# Ras-related protein Rap-2 (Rap2a) in Rattus norvegicus [A0A0G2JTW1]

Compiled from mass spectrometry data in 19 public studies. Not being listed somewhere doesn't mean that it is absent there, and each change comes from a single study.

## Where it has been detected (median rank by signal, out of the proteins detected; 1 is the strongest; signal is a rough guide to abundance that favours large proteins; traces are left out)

  cerebral cortex: no. 420 of 3900 (1 study)
  glomerulus: no. 1000 of 6200 (1 study)
  bone marrow mesenchymal stromal cells: no. 1300 of 7300 (1 study)
  brain: no. 1000 of 3300 (3 studies, 530 to 1300)
  hippocampus: no. 1300 of 4800 (5 studies, 840 to 2000)
  lung: no. 2100 of 7600 (2 studies, 2000 to 2200)
  kidney tubules: no. 2400 of 5900 (1 study)
  testis: no. 2600 of 4400 (2 studies, 2000 to 3300)
  spinal cord: no. 3300 of 6700 (2 studies, 1800 to 4900)
  frontal cortex: no. 3200 of 4800 (1 study)
  NR8383 cells: no. 4000 of 6000 (1 study)

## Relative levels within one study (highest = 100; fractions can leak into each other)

  lung 100, testis 58, skeletal muscle 46, kidney 35

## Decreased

  membrane-enriched fraction of rat L6 myoblast cell line differentiated into myotubes | 3 days of differentiation vs undifferentiated myoblasts | 1.7x (n=3)
  membrane-enriched fraction of rat L6 myoblast cell line differentiated into myotubes | 7-day myotubes vs undifferentiated myoblasts | 2x (n=3)

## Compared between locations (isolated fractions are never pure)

  Rattus norvegicus brain | synaptic vesicle fraction vs synaptosome fraction | 2.6x higher (n=3)
  Rattus norvegicus | brain vs liver | quantified only in brain (n=3)
  Rattus norvegicus | tubules vs glomeruli, after ex vivo perifusion | 5.7x lower (n=3)
  Rattus norvegicus | lung vs kidney | 2.7x higher (n=4)